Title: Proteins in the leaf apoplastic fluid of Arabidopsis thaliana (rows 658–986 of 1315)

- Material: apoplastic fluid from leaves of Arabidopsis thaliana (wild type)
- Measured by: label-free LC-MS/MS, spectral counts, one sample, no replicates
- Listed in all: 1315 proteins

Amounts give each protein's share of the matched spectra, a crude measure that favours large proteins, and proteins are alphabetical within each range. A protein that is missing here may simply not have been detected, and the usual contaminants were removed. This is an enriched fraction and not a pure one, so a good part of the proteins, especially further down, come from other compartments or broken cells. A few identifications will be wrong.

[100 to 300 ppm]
gene	protein id	protein
AAE7	Q8VZF1	Acetate/butyrate--CoA ligase AAE7, peroxisomal
ACCT2	Q8S4Y1	Acetyl-CoA acetyltransferase 2
ACLA-1	Q9SGY2	ATP-citrate synthase alpha chain protein 1
ACR12	Q9LZ23	ACT domain-containing protein ACR12
ACX1	O65202	Peroxisomal acyl-coenzyme A oxidase 1
ACX4	Q96329	Acyl-coenzyme A oxidase 4, peroxisomal
ADK2	Q9LZG0	Adenosine kinase 2
AIG2A	P54121	Protein AIG2 A
AKR2A	Q9SAR5	Ankyrin repeat domain-containing protein 2A
ALDH12A1	Q8VZC3	Delta-1-pyrroline-5-carboxylate dehydrogenase 12A1, mitochondrial
ALDH5F1	Q9SAK4	Succinate-semialdehyde dehydrogenase, mitochondrial
AOC4	Q93ZC5	Allene oxide cyclase 4, chloroplastic
APT1	P31166	Adenine phosphoribosyltransferase 1, chloroplastic
ARD3	Q8W108	Acireductone dioxygenase 3
ARP1	P17094	Large ribosomal subunit protein uL3z
ASN2	Q9LV77	Asparagine synthetase [glutamine-hydrolyzing] 2
At1g05840	AT1G05840	Eukaryotic aspartyl protease family protein
At1g07080	AT1G07080	At1g07080/F10K1_15
At1g07750	AT1G07750	AT1G07750 protein
At1g09620	F4I116	Leucine--tRNA ligase, cytoplasmic
At1g11820	O65399	Glucan endo-1,3-beta-glucosidase 1
At1g11930	AT1G11930	Pyridoxal phosphate homeostasis protein
At1g14210	AT1G14210	Uncharacterized protein
At1g14810	AT1G14810	Semialdehyde dehydrogenase family protein
At1g17030	AT1G17030	Uncharacterized protein At1g17030/F20D23_27
At1g19130	AT1G19130	RmlC-like jelly roll fold protein
AT1G20225.1	AT1G20225.1	
At1g21065	AT1G21065	Uncharacterized protein At1g21065
At1g21350	AT1G21350	At1g21350
At1g22430	Q9SK86	Alcohol dehydrogenase-like 1
At1g28670	Q38894	GDSL esterase/lipase At1g28670
At1g33590	AT1G33590	Leucine-rich repeat (LRR) family protein
AT1G36390.2	AT1G36390.2	Chloroplast GrpE 2
At1g43560	Q8L7S9	Thioredoxin Y2, chloroplastic
At1g60710	Q93ZN2	Probable aldo-keto reductase 4
At1g64760	Q6NKW9	Glucan endo-1,3-beta-glucosidase 8
At1g65900	AT1G65900	Plant/protein
At1g66430	Q9C524	Probable fructokinase-6, chloroplastic
AT1G71920.6	AT1G71920.6	HISTIDINE BIOSYNTHESIS 6B
At1g72910	AT1G72910	Disease resistance protein, putative
At1g75030	AT1G75030	thaumatin-like protein 3
At1g76020	AT1G76020	Thioredoxin-like fold domain-containing protein
At2g19780	AT2G19780	Cell wall hydroxyproline-rich glycoprotein
At2g25950	AT2G25950	PITH domain protein (DUF1000)
At2g29340	F4IKM1	Tropinone reductase homolog At2g29340
AT2G30200.1	AT2G30200.1	EMBRYO DEFECTIVE 3147, malonyl CoA-ACP malonyltransferase
AT2G32090.1	AT2G32090.1	Glyoxalase I-Like
At2g32520	AT2G32520	Alpha/beta-Hydrolases superfamily protein
AT2G34510.1	AT2G34510.1	
At2g35450	AT2G35450	Uncharacterized protein At2g35450
At2g37050	AT2G37050	Salt Induced Malectin-like domain-containing Protein1
At2g39710	AT2G39710	Uncharacterized protein At2g39710
At2g43945	AT2G43945	Cysteine sulfinate desulfinase/cysteine desulfurase and related enzymes
At2g44240	AT2G44240	(thale cress) hypothetical protein
At2g45180	AT2G45180	At2g45180
At2g45300	P05466	3-phosphoshikimate 1-carboxyvinyltransferase, chloroplastic
At2g45990	AT2G45990	Ribosomal RNA small subunit methyltransferase G
At3g02770	Q9M8R9	Putative 4-hydroxy-4-methyl-2-oxoglutarate aldolase 1
At3g04480	AT3G04480	Diphthine--ammonia ligase
At3g06770	AT3G06770	Polygalacturonase Clade F 4
At3g12390	Q9LHG9	Nascent polypeptide-associated complex subunit alpha-like protein 1
At3g17640	AT3G17640	Leucine-rich repeat-containing N-terminal plant-type domain-containing protein
At3g17940	AT3G17940	Aldose 1-epimerase
At3g19010	AT3G19010	Fe2OG dioxygenase domain-containing protein
At3g20790	AT3G20790	NAD(P)-binding Rossmann-fold superfamily protein
AT3G44100.1	AT3G44100.1	
At3g47000	AT3G47000	Glycosyl hydrolase family protein
At3g54400	AT3G54400	Peptidase A1 domain-containing protein
At3g57050	P53780	Cystathionine beta-lyase, chloroplastic
At3g59980	AT3G59980	(thale cress) hypothetical protein
AT3G61980.1	AT3G61980.1	Kazal-type Proteinase Inhibitor 1
At4g00955	AT4G00955	Wall-associated receptor kinase-like protein
At4g02530	O22773	Thylakoid lumenal 16.5 kDa protein, chloroplastic
At4g22670	Q93YR3	FAM10 family protein At4g22670
At4g23500	AT4G23500	Polygalacturonase Clade F 12
At4g24830	Q9SZX3	Argininosuccinate synthase, chloroplastic
At4g28780	Q9SVU5	GDSL esterase/lipase At4g28780
At4g29120	Q9SZE1	Probable 3-hydroxyisobutyrate dehydrogenase-like 1, mitochondrial
At4g29240	AT4G29240	Cell wall hydroxyproline-rich glycoprotein
AT4G29260.1	AT4G29260.1	Vegetative Storage Protein 3
At4g29360	Q8VYE5	Glucan endo-1,3-beta-glucosidase 12
At4g34150	AT4G34150	At4g34150
At4g34215	Q8L9J9	Probable carbohydrate esterase At4g34215
At4g37550	AT4G37550	Acetamidase/Formamidase family protein
At4g38220	AT4G38220	aquaporin interactor
At4g38225	AT4G38225	Glycerol kinase
At5g05010	Q93Y22	Coatomer subunit delta
At5g06290	Q9C5R8	2-Cys peroxiredoxin BAS1-like, chloroplastic
At5g07360	AT5G07360	Amidase family protein
AT5G08570.3	AT5G08570.3	
At5g10920	Q9LEU8	Argininosuccinate lyase, chloroplastic
At5g11200	AT5G11200	homolog of human UAP56 b
At5g13030	AT5G13030	SELENOPROTEIN O
At5g14590	Q8LPJ5	Isocitrate dehydrogenase [NADP], chloroplastic/mitochondrial
AT5G14670.1	AT5G14670.1	ADP-ribosylation factor A1B
At5g17530	AT5G17530	phosphoglucomutase (alpha-D-glucose-1,6-bisphosphate-dependent)
AT5G17710.2	AT5G17710.2	embryo defective 1241, Chloroplast GrpE 1
At5g19240	Q84VZ5	Uncharacterized GPI-anchored protein At5g19240
At5g19440	AT5G19440	NAD-dependent epimerase/dehydratase domain-containing protein
At5g19510	Q9SCX3	Elongation factor 1-beta 2
At5g19860	AT5G19860	Uncharacterized protein
At5g22580	Q9FK81	Stress-response A/B barrel domain-containing protein At5g22580
At5g35740	AT5G35740	X8 domain-containing protein
At5g39020	Q9FID6	Probable receptor-like protein kinase At5g39020
At5g39570	Q9FKA5	Uncharacterized protein At5g39570
At5g40450	AT5G40450	Regulator of bulb biogenesis1
AT5G41970.1	AT5G41970.1	
At5g44720	AT5G44720	(thale cress) hypothetical protein
At5g48490	AT5G48490	DIR1-like
At5g52970	Q9LVV5	Thylakoid lumenal 15.0 kDa protein 2, chloroplastic
At5g53850	Q9FN41	Probable bifunctional methylthioribulose-1-phosphate dehydratase/enolase-phosphatase E1
At5g55050	Q9FIA1	GDSL esterase/lipase At5g55050
At5g57040	AT5G57040	Glyoxalase I-Like
At5g57700	AT5G57700	Sialidase domain-containing protein
At5g58480	Q9FGH4	Glucan endo-1,3-beta-glucosidase 9
At5g58490	AT5G58490	NAD-dependent epimerase/dehydratase domain-containing protein
AT5G60160.1	AT5G60160.1	M18 aspartyl aminopeptidase2
AT5G65760.1	AT5G65760.1	
At5g66720	Q9LVQ8	Probable protein phosphatase 2C 80
ATHX	Q8LD49	Thioredoxin X, chloroplastic
BCA4	Q94CE4	Beta carbonic anhydrase 4
BCAT5	Q9FYA6	Branched-chain-amino-acid aminotransferase 5, chloroplastic
BCCP1	Q42533	Biotin carboxyl carrier protein of acetyl-CoA carboxylase 1, chloroplastic
BGLU16	Q9M1D0	Beta-glucosidase 16
BGLU8	Q67XN2	Beta-glucosidase 8
CAP1	O65902	Cyclase-associated protein 1
CARA	Q9LVW7	Carbamoyl phosphate synthase small chain, chloroplastic
CBSX3	Q9LEV3	CBS domain-containing protein CBSX3, mitochondrial
CCaP1	Q9SXE9	Cytosolic calcium-binding protein 1
CCOAOMT1	O49499	Caffeoyl-CoA O-methyltransferase 1
CCT1	P28769	T-complex protein 1 subunit alpha
CCT2	Q940P8	T-complex protein 1 subunit beta
CCT3	Q84WV1	T-complex protein 1 subunit gamma
CCT4	Q9LV21	T-complex protein 1 subunit delta
CHC1	Q0WNJ6	Clathrin heavy chain 1
CHI1	P41088	Chalcone--flavanone isomerase 1
CINV1	Q9LQF2	Alkaline/neutral invertase CINV1
CLH1	O22527	Chlorophyllase-1
clpP1	P56772	Chloroplastic ATP-dependent Clp protease proteolytic subunit 1
CLPP5	Q9S834	ATP-dependent Clp protease proteolytic subunit 5, chloroplastic
CLPR2	Q9XJ36	ATP-dependent Clp protease proteolytic subunit-related protein 2, chloroplastic
CLPR3	Q8L770	ATP-dependent Clp protease proteolytic subunit-related protein 3, chloroplastic
CLPR4	Q8LB10	ATP-dependent Clp protease proteolytic subunit-related protein 4, chloroplastic
CP29A	Q43349	29 kDa ribonucleoprotein, chloroplastic
CP33	Q39061	RNA-binding protein CP33, chloroplastic
CPN10-2	O80504	10 kDa chaperonin 2, chloroplastic
CPN60	P29197	Chaperonin CPN60, mitochondrial
CRK13	Q0PW40	Cysteine-rich receptor-like protein kinase 13
CRK14	Q8H199	Cysteine-rich receptor-like protein kinase 14
CRK4	Q9LZU4	Cysteine-rich receptor-like protein kinase 4
CuAOalpha2	F4IAX0	Amine oxidase [copper-containing] alpha 2, peroxisomal
CWINV3	Q67XZ3	Beta-fructofuranosidase, insoluble isoenzyme CWINV3
CXE12	Q9SMN0	Probable carboxylesterase 12
CXE7	Q9ZQ91	Probable carboxylesterase 7
CYOP	Q949P2	Probable cytosolic oligopeptidase A
CYP19-3	Q38867	Peptidyl-prolyl cis-trans isomerase CYP19-3
CYTB5-E	Q42342	Cytochrome b5 isoform E
DAAT	Q8L493	D-amino-acid transaminase, chloroplastic
DAPB1	O80574	4-hydroxy-tetrahydrodipicolinate reductase 1, chloroplastic
DAPF	Q9LFG2	Diaminopimelate epimerase, chloroplastic
DCD	F4HYF3	Bifunctional D-cysteine desulfhydrase/1-aminocyclopropane-1-carboxylate deaminase, mitochondrial
DDI1	Q1EBV4	Protein DNA-DAMAGE INDUCIBLE 1
DGR2	Q94F20	Protein DUF642 L-GALACTONO-1,4-LACTONE-RESPONSIVE GENE 2
DHAR2	Q9FRL8	Glutathione S-transferase DHAR2
DJ1B	Q9MAH3	Protein DJ-1 homolog B
DPE1	Q9LV91	4-alpha-glucanotransferase DPE1, chloroplastic/amyloplastic
EMB1027	O23247	Arginine--tRNA ligase, chloroplastic/mitochondrial
EMB86	Q9FFC7	Alanine--tRNA ligase, chloroplastic/mitochondrial
EXPA8	O22874	Expansin-A8
FAB2	O22832	Stearoyl-[acyl-carrier-protein] 9-desaturase 7, chloroplastic
FER	Q9SCZ4	Receptor-like protein kinase FERONIA
FKBP16-3	O22870	Peptidyl-prolyl cis-trans isomerase FKBP16-3, chloroplastic
FKBP62	Q38931	Peptidyl-prolyl cis-trans isomerase FKBP62
FLA13	Q9FFH6	Fasciclin-like arabinogalactan protein 13
FOLD2	Q9LHH7	Bifunctional protein FolD 2
FQR1	Q9LSQ5	NAD(P)H dehydrogenase (quinone) FQR1
FTRC	Q9SJ89	Ferredoxin-thioredoxin reductase catalytic chain, chloroplastic
FUM2	Q9FI53	Fumarate hydratase 2
GATB	Q9FV81	Glutamyl-tRNA(Gln) amidotransferase subunit B, chloroplastic/mitochondrial
GDPD5	Q9C907	Glycerophosphodiester phosphodiesterase GDPD5
GER2	Q9LMU0	Putative GDP-L-fucose synthase 2
GLX2-2	O24496	Hydroxyacylglutathione hydrolase cytoplasmic
GLY3	Q9C8L4	Persulfide dioxygenase ETHE1 homolog, mitochondrial
GLYR2	F4I907	Glyoxylate/succinic semialdehyde reductase 2, chloroplastic
GRF5	P42645	14-3-3-like protein GF14 upsilon
GRXS12	Q8LBS4	Monothiol glutaredoxin-S12, chloroplastic
GSTF6	P42760	Glutathione S-transferase F6
GSTU17	Q9FUS8	Glutathione S-transferase U17
GSTU18	Q9FUS9	Glutathione S-transferase U18
HGO	Q9ZRA2	Homogentisate 1,2-dioxygenase
HIPL2	Q94F08	HIPL2 protein
HISN1B	Q8GSJ1	ATP phosphoribosyltransferase 2, chloroplastic
HISN8	Q9C5U8	Histidinol dehydrogenase, chloroplastic
HO1	O48782	Heme oxygenase 1, chloroplastic
HSBP	Q8GW48	Heat shock factor-binding protein
HSP70-10	Q9LDZ0	Heat shock 70 kDa protein 10, mitochondrial
HSP70-2	P22954	Heat shock 70 kDa protein 2
IBI1	Q9M084	Aspartate--tRNA ligase 2, cytoplasmic
IGPS	P49572	Indole-3-glycerol phosphate synthase, chloroplastic
IRK	Q9LY03	Probable LRR receptor-like serine/threonine-protein kinase IRK
ISA3	Q9M0S5	Isoamylase 3, chloroplastic
ISS1	Q9C969	Aromatic aminotransferase ISS1
JAL35	O04309	Jacalin-related lectin 35
KAS1	P52410	3-oxoacyl-[acyl-carrier-protein] synthase I, chloroplastic
LPD2	F4JLP5	Dihydrolipoyl dehydrogenase 2, chloroplastic
LTA2	Q9SQI8	Dihydrolipoyllysine-residue acetyltransferase component 4 of pyruvate dehydrogenase complex, chloroplastic
LTP2	Q9S7I3	Non-specific lipid-transfer protein 2
LTPG6	F4I082	Non-specific lipid transfer protein GPI-anchored 6
MBD10	Q9XI36	Methyl-CpG-binding domain-containing protein 10
MES2	O80476	Methylesterase 2
METK3	Q9SJL8	S-adenosylmethionine synthase 3
MSRB2	Q9C5C8	Peptide methionine sulfoxide reductase B2, chloroplastic
MUR1	P93031	GDP-mannose 4,6 dehydratase 2
NAD-ME2	Q8L7K9	NAD-dependent malic enzyme 2, mitochondrial
NFS2	Q93WX6	Cysteine desulfurase 1, chloroplastic
NQR	Q9LK88	NADPH:quinone oxidoreductase
NTR2	Q39242	Thioredoxin reductase 2
NUDT7	Q9SU14	Nudix hydrolase 7
OVA2	Q8RXK8	Isoleucine--tRNA ligase, chloroplastic/mitochondrial
OVA6	Q9FYR6	Proline--tRNA ligase, chloroplastic/mitochondrial
PAB	Q94JY0	Protein IN CHLOROPLAST ATPASE BIOGENESIS, chloroplastic
PAB1	O23708	Proteasome subunit alpha type-2-A
PAD1	P30186	Proteasome subunit alpha type-7-A
PAE12	Q9SFF6	Pectin acetylesterase 12
PAE9	B9DFR3	Pectin acetylesterase 9
PAG1	O23715	Proteasome subunit alpha type-3
PAP18	Q9LJU7	Purple acid phosphatase 18
PBC1	Q9XI05	Proteasome subunit beta type-3-A
PBD2	O24633	Proteasome subunit beta type-2-B
PBE2	Q9LIP2	Proteasome subunit beta type-5-B
PCNA2	Q9ZW35	Proliferating cell nuclear antigen 2
PDH2	Q38799	Pyruvate dehydrogenase E1 component subunit beta-1, mitochondrial
PDIL1-4	Q9FF55	Protein disulfide isomerase-like 1-4
PDX11	O80448	Pyridoxal 5'-phosphate synthase subunit PDX1.1
PER4	Q9LE15	Peroxidase 4
PER53	Q42578	Peroxidase 53
PLAT2	Q9SIE7	PLAT domain-containing protein 2
PME17	O22149	Probable pectinesterase/pectinesterase inhibitor 17
PME3	O49006	Pectinesterase/pectinesterase inhibitor 3
PME34	Q9M3B0	Probable pectinesterase/pectinesterase inhibitor 34
PMR5	Q9LUZ6	Protein PMR5
PNP1	Q8GZQ3	Polyribonucleotide nucleotidyltransferase 1, chloroplastic
POP2	Q94CE5	Gamma-aminobutyrate transaminase POP2, mitochondrial
PPL1	P82538	PsbP-like protein 1, chloroplastic
PPOX1	Q9LTX3	Pyridoxine/pyridoxamine 5'-phosphate oxidase 1, chloroplastic
PRF3	Q9FE63	Profilin-3
PRXIIF	Q9M7T0	Peroxiredoxin-2F, mitochondrial
PU1	Q8GTR4	Pullulanase 1, chloroplastic
PUR2	P52420	Phosphoribosylamine--glycine ligase, chloroplastic
PURA1	Q9SKZ1	Transcription factor Pur-alpha 1
PXM16	O22941	Insulin-degrading enzyme-like 1, peroxisomal
PYD1	Q9LVI9	Dihydropyrimidine dehydrogenase (NADP(+)), chloroplastic
PYR4	O04904	Dihydroorotase, mitochondrial
PYRB	P49077	Aspartate carbamoyltransferase, chloroplastic
PYRE-F	Q42586	Uridine 5'-monophosphate synthase
RABD2C	Q9SEH3	Ras-related protein RABD2c
RACK1A	O24456	Small ribosomal subunit protein RACK1z
RAF1.1	Q9LKR8	Rubisco accumulation factor 1.1, chloroplastic
RANBP1A	Q9LMK7	Ran-binding protein 1 homolog a
RFS5	Q9FND9	Probable galactinol--sucrose galactosyltransferase 5
RGGC	Q9LVT8	RGG repeats nuclear RNA binding protein C
RNS2	P42814	Ribonuclease 2
RPL11A	P42795	Large ribosomal subunit protein uL5z
RPL12A	P36210	Large ribosomal subunit protein bL12cz
RPL15A	O23515	Large ribosomal subunit protein eL15z
RPL18AB	P51418	Large ribosomal subunit protein eL20y
RPL18C	Q940B0	Large ribosomal subunit protein eL18x
RPL23A	P49690	Large ribosomal subunit protein uL14x/uL14z/uL14y
RPL23AA	Q8LD46	Large ribosomal subunit protein uL23z
RPL27C	P51419	Large ribosomal subunit protein eL27x
RPL4A	Q9SF40	Large ribosomal subunit protein uL4z
RPL5A	Q8LBI1	Large ribosomal subunit protein uL18z
RPL6C	Q9C9C5	Large ribosomal subunit protein eL6x
RPL7AA	P49692	Large ribosomal subunit protein eL8z
RPL8A	P46286	Large ribosomal subunit protein uL2z
RPN2A	O48844	26S proteasome non-ATPase regulatory subunit 1 homolog A
RPN5A	Q9FIB6	26S proteasome non-ATPase regulatory subunit 12 homolog A
RPN6	Q9LP45	26S proteasome non-ATPase regulatory subunit 11 homolog
RPN7	Q93Y35	26S proteasome non-ATPase regulatory subunit 6 homolog
RPN9B	Q8GYA6	26S proteasome non-ATPase regulatory subunit 13 homolog B
RPP2A	P51407	Large ribosomal subunit protein P2z
RPS11A	P16181	Small ribosomal subunit protein uS17z
RPS13B	P59224	Small ribosomal subunit protein uS15y
RPS14A	Q9SIH0	Small ribosomal subunit protein uS11z
RPS15AA	P42798	Small ribosomal subunit protein uS8z/uS8w
RPS16A	Q9SK22	Small ribosomal subunit protein uS9z
RPS18A	P34788	Small ribosomal subunit protein uS13z/uS13y/uS13x
RPS3A	Q9SIP7	Small ribosomal subunit protein uS3z
RPSaA	Q08682	Small ribosomal subunit protein uS2z
RPT1A	Q9SSB5	26S proteasome regulatory subunit 7 homolog A
RPT5A	Q9SEI2	26S proteasome regulatory subunit 6A homolog A
SAM1	P23686	S-adenosylmethionine synthase 1
SBE2.1	O23647	1,4-alpha-glucan-branching enzyme 2-1, chloroplastic/amyloplastic
SBT2.2	Q9SUN6	Subtilisin-like protease SBT2.2
SBT2.3	Q9FI12	Subtilisin-like protease SBT2.3
SBT3.5	Q9MAP7	Subtilisin-like protease SBT3.5
SCPL50	Q9M9Q6	Serine carboxypeptidase-like 50
SCPL8	Q8RUW5	Serine carboxypeptidase-like 8
SD18	O81905	Receptor-like serine/threonine-protein kinase SD1-8
SHM3	Q94JQ3	Serine hydroxymethyltransferase 3, chloroplastic
SPDSYN1	Q9ZUB3	Spermidine synthase 1
SRF6	Q9C8M9	Protein STRUBBELIG-RECEPTOR FAMILY 6
SRF7	Q9LUL4	Protein STRUBBELIG-RECEPTOR FAMILY 7
SS1	Q9FNF2	Starch synthase 1, chloroplastic/amyloplastic
SSU1	Q9ZW85	3-isopropylmalate dehydratase small subunit 1
SUMO2	Q9FLP6	Small ubiquitin-related modifier 2
SUR1	Q9SIV0	S-alkyl-thiohydroximate lyase SUR1
SYNC1	Q9SW96	Asparagine--tRNA ligase, cytoplasmic 1
SYNO	O48593	Asparagine--tRNA ligase, chloroplastic/mitochondrial
TAT	Q9LVY1	Tyrosine aminotransferase
TFCA	O04350	Tubulin-folding cofactor A
TIF4A-2	P41377	Eukaryotic initiation factor 4A-2
TRN1	Q8H0U4	Transportin-1
TSB1	P14671	Tryptophan synthase beta chain 1, chloroplastic
UBA1	P93028	Ubiquitin-activating enzyme E1 1
UBP12	Q9FPT1	Ubiquitin C-terminal hydrolase 12
UEV1C	Q9SJ44	Ubiquitin-conjugating enzyme E2 variant 1C
UGT72B1	Q9M156	UDP-glycosyltransferase 72B1
UMK3	O04905	UMP-CMP kinase 3
VEP1	Q9STX2	3-oxo-Delta(4,5)-steroid 5-beta-reductase
VHA-C	Q9SDS7	V-type proton ATPase subunit C
VHA-E1	Q39258	V-type proton ATPase subunit E1
VHA-G1	O82628	V-type proton ATPase subunit G1
VLN2	O81644	Villin-2
VTC4	Q9M8S8	Inositol-phosphate phosphatase
XK2	Q949W8	Xylulose kinase 2
XTH22	Q38857	Xyloglucan endotransglucosylase/hydrolase protein 22
XYLA	Q9FKK7	Xylose isomerase
YchF1	Q9SA73	Obg-like ATPase 1